**Pseudomonas aeruginosa PA0789 Probable amino acid permease**

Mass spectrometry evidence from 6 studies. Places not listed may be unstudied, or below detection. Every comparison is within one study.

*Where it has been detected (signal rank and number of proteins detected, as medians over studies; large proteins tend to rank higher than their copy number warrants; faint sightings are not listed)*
  cultured cells (Pseudomonas aeruginosa with Pseudomonas phage phiKZ) [#780 of 3300 (1 study)]
  cultured cells (Pseudomonas aeruginosa with Pseudomonas phage WCHPA-P1) [#1600 of 3400 (1 study)]
  cultured cells [#2200 of 3800 (5 studies, 460 to 2500)]

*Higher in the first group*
  oxaborole-resistant mutant 10 vs wild type, in Pseudomonas aeruginosa cultured in LB medium to early stationary phase: 1.9× (n=4)